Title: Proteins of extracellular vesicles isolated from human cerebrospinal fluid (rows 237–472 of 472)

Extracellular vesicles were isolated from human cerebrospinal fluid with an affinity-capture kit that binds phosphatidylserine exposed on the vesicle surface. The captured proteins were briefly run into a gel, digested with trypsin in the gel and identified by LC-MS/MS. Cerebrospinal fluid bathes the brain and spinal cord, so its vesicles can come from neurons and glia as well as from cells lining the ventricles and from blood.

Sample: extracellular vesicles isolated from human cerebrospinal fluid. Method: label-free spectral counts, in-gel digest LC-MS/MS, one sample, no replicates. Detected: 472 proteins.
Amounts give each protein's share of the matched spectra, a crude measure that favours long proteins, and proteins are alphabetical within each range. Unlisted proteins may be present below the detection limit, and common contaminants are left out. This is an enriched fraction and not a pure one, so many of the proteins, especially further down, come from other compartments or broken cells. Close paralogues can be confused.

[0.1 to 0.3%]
* AHCYL2 — annotated in: cytoplasm and microsome
* ATP2B3 — annotated in: cell membrane and presynaptic cell membrane
* C4A — annotated in: secreted and synapse
* CCT4 — annotated in: cytoplasm and melanosome
* CD59 — annotated in: cell membrane and secreted
* CRABP2 — annotated in: cytoplasm and endoplasmic reticulum
* DARS1 — annotated in: cytoplasm and cytosol
* DNM1L — annotated in: cytoplasm and cytosol
* EIF3G — annotated in: cytoplasm and nucleus
* GPC6 — annotated in: cell membrane and secreted
* GPM6A — annotated in: cell membrane and cell projection
* HBA1
* HSPA2 — annotated in: cytoplasm and cytoskeleton
* IPO5 — annotated in: cytoplasm and nucleus
* ITGAM — annotated in: cell membrane and membrane raft
* ITGAV — annotated in: cell membrane and cell junction
* ITGB2 — annotated in: cell membrane and membrane raft
* LGALS1 — annotated in: secreted and extracellular space
* NAP1L1 — annotated in: nucleus and melanosome
* P2RX7 — annotated in: cell membrane
* PALS2 — annotated in: membrane
* PARK7 — annotated in: cell membrane and cytoplasm
* PCBP1 — annotated in: nucleus and cytoplasm
* PRDX1 — annotated in: cytoplasm and melanosome
* PRKAR2A — annotated in: cytoplasm and cell membrane
* PTGIS — annotated in: endoplasmic reticulum
* PYGM
* RAB21 — annotated in: endoplasmic reticulum and Golgi
* RAB5A — annotated in: cell membrane and early endosome membrane
* RALA — annotated in: cell membrane and cleavage furrow
* RNH1 — annotated in: cytoplasm and nucleus
* SLC22A6 — annotated in: basolateral cell membrane and basal cell membrane
* SLC22A8 — annotated in: basolateral cell membrane
* SLC2A1 — annotated in: cell membrane and melanosome
* SNX2 — annotated in: early endosome membrane and cell projection
* STXBP1 — annotated in: cytoplasm and cytosol
* SYPL1 — annotated in: cytoplasmic vesicle membrane and melanosome
* TF — annotated in: secreted
* TMT1A — annotated in: lipid droplet and endoplasmic reticulum
* TUBB3 — annotated in: cytoplasm and cytoskeleton
* UBA52 — annotated in: cytoplasm and nucleus
* UBE2N — annotated in: nucleus and cytoplasm
* VCAM1 — annotated in: cell membrane and secreted
* VPS35L — annotated in: membrane and endosome
* VTN — annotated in: secreted and extracellular space
* WBP2 — annotated in: cytoplasm and nucleus

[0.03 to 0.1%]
* ACO1 — annotated in: cytoplasm and cytosol
* ACTN1 — annotated in: cytoplasm and cytoskeleton
* ADD3 — annotated in: cytoplasm and cytoskeleton
* ADH5 — annotated in: cytoplasm
* AKR7A2 — annotated in: mitochondrion and Golgi
* ALDH1A1 — annotated in: cytoplasm and cytosol
* ALDH3A2 — annotated in: microsome membrane and endoplasmic reticulum
* ALDH7A1 — annotated in: cytoplasm and cytosol
* ALDOA — annotated in: cytoplasm and myofibril
* ALDOC
* ANP32B — annotated in: nucleus and cytoplasm
* AP2A2 — annotated in: cell membrane and membrane
* AP2B1 — annotated in: cell membrane and membrane
* APCS — annotated in: secreted
* APOD — annotated in: secreted
* APRT — annotated in: cytoplasm
* AQP1 — annotated in: cell membrane
* AQP4 — annotated in: cell membrane and basolateral cell membrane
* ARF6 — annotated in: cytoplasm and cytosol
* ARHGAP1 — annotated in: cytoplasm
* ARHGDIA — annotated in: cytoplasm
* ATL1 — annotated in: endoplasmic reticulum and Golgi
* ATP1A3 — annotated in: cell membrane
* ATP2B1 — annotated in: cell membrane and basolateral cell membrane
* ATP6V1A — annotated in: cytoplasm and cytosol
* ATP6V1B2 — annotated in: apical cell membrane and melanosome
* ATP6V1H — annotated in: cytoplasmic vesicle and clathrin-coated vesicle membrane
* BZW1
* CA2 — annotated in: cytoplasm and cell membrane
* CAB39L
* CACNA2D2 — annotated in: membrane
* CADM4 — annotated in: membrane
* CAP1 — annotated in: cell membrane
* CAPG — annotated in: nucleus and cytoplasm
* CAPNS1 — annotated in: cytoplasm and cell membrane
* CBX5 — annotated in: nucleus and chromosome
* CCT2 — annotated in: cytoplasm
* CCT3 — annotated in: cytoplasm
* CCT5 — annotated in: cytoplasm and cytoskeleton
* CD38 — annotated in: cell surface and membrane
* CFL1 — annotated in: nucleus and cytoplasm
* CHGB — annotated in: secreted
* CHMP6 — annotated in: endomembrane system and endosome membrane
* CNDP2 — annotated in: cytoplasm
* CNTFR — annotated in: cell membrane
* COPA — annotated in: cytoplasm and Golgi
* COPB2 — annotated in: cytoplasm and cytosol
* CPNE2 — annotated in: cytoplasm and nucleus
* CSE1L — annotated in: cytoplasm and nucleus
* CST3 — annotated in: secreted
* CSTB — annotated in: cytoplasm and nucleus
* CTNNB1 — annotated in: cytoplasm and nucleus
* CYB5A — annotated in: endoplasmic reticulum and microsome membrane
* DCLK1
* DCLK2 — annotated in: cytoplasm and cytoskeleton
* DDX39B — annotated in: nucleus and cytoplasm
* DHRS7 — annotated in: endoplasmic reticulum
* DPP6 — annotated in: cell membrane
* ECHDC1 — annotated in: cytoplasm and cytosol
* EDIL3 — annotated in: secreted
* EFNB1 — annotated in: cell membrane and membrane raft
* EIF3I — annotated in: cytoplasm
* EIF5 — annotated in: cytoplasm
* ESYT1 — annotated in: endoplasmic reticulum and cell membrane
* F10 — annotated in: secreted
* F3 — annotated in: membrane and secreted
* FABP5 — annotated in: cytoplasm and nucleus
* FBLN1 — annotated in: secreted and extracellular space
* FBP2 — annotated in: cell junction and cytoplasm
* FHL1 — annotated in: cytoplasm and nucleus
* FLNB — annotated in: cytoplasm and cell cortex
* FOLR1 — annotated in: cell membrane and apical cell membrane
* FTH1 — annotated in: cytoplasm and lysosome
* GDI2 — annotated in: cytoplasm and membrane
* GLIPR2 — annotated in: Golgi
* GM2A — annotated in: lysosome
* GNA11 — annotated in: cell membrane and cytoplasm
* GNAI1 — annotated in: nucleus and cytoplasm
* GNB4
* GOLT1B — annotated in: Golgi
* GPRC5B — annotated in: cell membrane and cytoplasmic vesicle membrane
* GSPT1
* GSTM2 — annotated in: cytoplasm
* GYG1 — annotated in: cytoplasm and nucleus
* HDGFL3 — annotated in: nucleus
* HLA-B — annotated in: cell membrane and endoplasmic reticulum
* HLA-DRA — annotated in: cell membrane and endoplasmic reticulum
* HRAS — annotated in: cell membrane and Golgi
* HSD17B12 — annotated in: endoplasmic reticulum
* HSPA4 — annotated in: cytoplasm
* HSPB1 — annotated in: cytoplasm and nucleus
* IGF2R — annotated in: Golgi and endosome membrane
* IL4 — annotated in: secreted
* ITGA2 — annotated in: membrane
* ITGA7 — annotated in: membrane
* ITGA8 — annotated in: membrane and cell membrane
* JAM2 — annotated in: cell membrane and cell junction
* JUP — annotated in: cell junction and adherens junction
* KANK2 — annotated in: cytoplasm and mitochondrion
* KCNJ13 — annotated in: membrane and cell membrane
* KIF5B — annotated in: cytoplasm and cytoskeleton
* KNG1 — annotated in: secreted and extracellular space
* LBP — annotated in: secreted and cytoplasmic granule membrane
* LGALS3 — annotated in: cytoplasm and nucleus
* LNPEP — annotated in: cell membrane and secreted
* LRRC57 — annotated in: membrane
* MDH1 — annotated in: cytoplasm and cytosol
* MOB1A
* MRAS — annotated in: cell membrane
* MSN — annotated in: cell membrane and cytoplasm
* MVP — annotated in: cytoplasm and nucleus
* NACA — annotated in: cytoplasm and nucleus
* NAPA — annotated in: cell membrane
* NDRG2 — annotated in: cytoplasm and perinuclear region
* NHERF2 — annotated in: endomembrane system and nucleus
* NIBAN2 — annotated in: cytoplasm and cytosol
* NQO1 — annotated in: cytoplasm and cytosol
* NRDC — annotated in: mitochondrion and cell projection
* OGN — annotated in: secreted and extracellular space
* OLA1 — annotated in: cytoplasm and nucleus
* Immunoglobulin gamma-1 heavy chain (P0DOX5) — annotated in: secreted and cell membrane
* PCBP2 — annotated in: nucleus and cytoplasm
* PFKL — annotated in: cytoplasm
* PFN1 — annotated in: cytoplasm and cytoskeleton
* PGD — annotated in: cytoplasm
* PGM1 — annotated in: cytoplasm
* PLP1 — annotated in: cell membrane and myelin membrane
* PLPP3 — annotated in: cell membrane and basolateral cell membrane
* PLSCR3 — annotated in: mitochondrion and nucleus
* PLTP — annotated in: secreted and nucleus
* PLXNC1 — annotated in: membrane
* PON1 — annotated in: secreted and extracellular space
* PPP1CA — annotated in: cytoplasm and nucleus
* PRAF2 — annotated in: endosome membrane
* PRKACA — annotated in: cytoplasm and cell membrane
* PSME1
* PSME2
* PTPRA — annotated in: cell membrane and cell junction
* RAB18 — annotated in: endoplasmic reticulum and Golgi
* RAB5B — annotated in: cell membrane and early endosome membrane
* RBP1 — annotated in: cytoplasm and lipid droplet
* RCC2 — annotated in: nucleus and nucleolus
* RECK — annotated in: cell membrane
* REEP5 — annotated in: endoplasmic reticulum and sarcoplasmic reticulum membrane
* RFTN1 — annotated in: cell membrane and cytoplasm
* RPL14 — annotated in: cytoplasm
* RPL18 — annotated in: cytoplasm and cytosol
* RPL27 — annotated in: cytoplasm and cytosol
* RPL7 — annotated in: cytoplasm
* RPS3 — annotated in: cytoplasm and nucleus
* RPS4X — annotated in: cytoplasm and nucleus
* RRAS — annotated in: cell membrane
* RTN1 — annotated in: endoplasmic reticulum and Golgi
* RUVBL1 — annotated in: nucleus and nucleoplasm
* S100A11 — annotated in: cytoplasm and nucleus
* SACM1L — annotated in: endoplasmic reticulum and Golgi
* SDCBP — annotated in: cell junction and focal adhesion
* SEPTIN7 — annotated in: cytoplasm and chromosome
* SLC16A1 — annotated in: cell membrane and basolateral cell membrane
* SLC26A2 — annotated in: cell membrane and apical cell membrane
* SLC2A5 — annotated in: apical cell membrane and cell membrane
* SLC38A3 — annotated in: cell membrane and basolateral cell membrane
* SLC7A11 — annotated in: cell membrane and cell projection
* SLC7A5 — annotated in: apical cell membrane and cell membrane
* SPARCL1 — annotated in: secreted and extracellular space
* SPP1 — annotated in: secreted
* SPR — annotated in: cytoplasm
* SRRT — annotated in: nucleus and nucleoplasm
* SRSF1 — annotated in: cytoplasm and nucleus
* SRSF7 — annotated in: nucleus and cytoplasm
* ST13P5 — annotated in: cytoplasm
* STX2 — annotated in: membrane
* SURF4 — annotated in: endoplasmic reticulum and Golgi
* SUSD2 — annotated in: cell membrane
* SYNGR2 — annotated in: cytoplasmic vesicle membrane and cytoplasmic vesicle
* TCP1 — annotated in: cytoplasm and cytosol
* TFG — annotated in: endoplasmic reticulum
* TSPAN6 — annotated in: membrane
* TTYH1 — annotated in: cell membrane
* TUBA1B — annotated in: cytoplasm and cytoskeleton
* USP9X — annotated in: cytoplasm and cytosol
* VAT1L
* VCAN — annotated in: secreted and extracellular space
* VDAC3 — annotated in: mitochondrion and membrane
* VPS35 — annotated in: cytoplasm and membrane
* WASHC4 — annotated in: early endosome
* XPO1 — annotated in: cytoplasm and nucleus
* YES1 — annotated in: cell membrane and cytoplasm
* YKT6 — annotated in: cytoplasm and cytosol
* YWHAQ — annotated in: cytoplasm